== H2BC11, Histone H2B in Sus scrofa ==

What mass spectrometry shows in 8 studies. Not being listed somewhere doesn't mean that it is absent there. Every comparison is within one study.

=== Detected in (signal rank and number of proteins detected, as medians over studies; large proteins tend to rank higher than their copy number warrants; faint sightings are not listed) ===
- lung [no. 15 of 2400 (1 study)]
- lung lower lobe [no. 19 of 3200 (1 study)]
- lung upper lobe [no. 26 of 2900 (1 study)]
- breast [no. 120 of 2200 (1 study)]
- heart left ventricle [no. 130 of 1300 (1 study)]
- artery [no. 220 of 2100 (1 study)]
- airway leukocytes [no. 270 of 2400 (1 study)]
- endometrium [no. 640 of 5100 (1 study)]
- kidney [no. 640 of 3300 (1 study)]
- pancreas [no. 3600 of 6900 (1 study)]

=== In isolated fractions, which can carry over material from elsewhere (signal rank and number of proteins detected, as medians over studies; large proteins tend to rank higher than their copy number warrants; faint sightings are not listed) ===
- stomach, decellularized extracellular matrix [no. 100 of 660 (1 study)]
- artery, decellularized extracellular matrix [no. 200 of 2400 (1 study)]
- small intestine, decellularized extracellular matrix [no. 110 of 730 (1 study)]
- breast, decellularized extracellular matrix [no. 260 of 1300 (1 study)]